Mycolicibacterium smegmatis MSMEG_3581 (FabG protein)

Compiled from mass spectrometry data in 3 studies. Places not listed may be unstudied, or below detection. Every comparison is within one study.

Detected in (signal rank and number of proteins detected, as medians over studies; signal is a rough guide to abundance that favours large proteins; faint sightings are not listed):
cultured cells	no. 460 of 3500 (3 studies, 320 to 2100)

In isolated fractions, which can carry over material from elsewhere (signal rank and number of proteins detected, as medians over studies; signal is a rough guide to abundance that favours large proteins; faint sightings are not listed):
cultured cells, ribosomes	no. 330 of 3100 (1 study)

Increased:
zinc-limited vs zinc-replete medium [Mycolicibacterium smegmatis mc2155 wild-type cultures]: quantified only in WT zinc-limited (n=3)